## waaG, UDP-glucose:(Heptosyl) LPS alpha 1,3-glucosyltransferase WaaG in Pseudomonas aeruginosa

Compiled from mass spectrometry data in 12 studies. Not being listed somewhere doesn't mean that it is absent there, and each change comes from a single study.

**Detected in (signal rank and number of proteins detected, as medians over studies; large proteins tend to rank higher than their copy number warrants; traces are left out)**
- cultured cells (Pseudomonas aeruginosa with Pseudomonas phage WCHPA-P1): no. 890 of 3400 (1 study)
- cultured cells (Pseudomonas aeruginosa with Pseudomonas phage phiKZ): no. 890 of 3000 (2 studies, 730 to 1000)
- cultured cells: no. 1400 of 3100 (10 studies, middle half 1100 to 1700)
- intracellular in epithelial cells (Pseudomonas aeruginosa with Homo sapiens): no. 2800 of 4200 (1 study)

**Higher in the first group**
- oxaborole-resistant mutant 5 vs wild type — Pseudomonas aeruginosa cultured in LB medium to early stationary phase — 1.8x (n=4)
- oxaborole-resistant mutant 7 vs wild type — Pseudomonas aeruginosa cultured in LB medium to early stationary phase — 1.8x (n=4)
- oxaborole-resistant mutant 10 vs wild type — Pseudomonas aeruginosa cultured in LB medium to early stationary phase — 1.6x (n=4)
- oxaborole-resistant mutant 11 vs wild type — Pseudomonas aeruginosa cultured in LB medium to early stationary phase — 2.1x (n=4)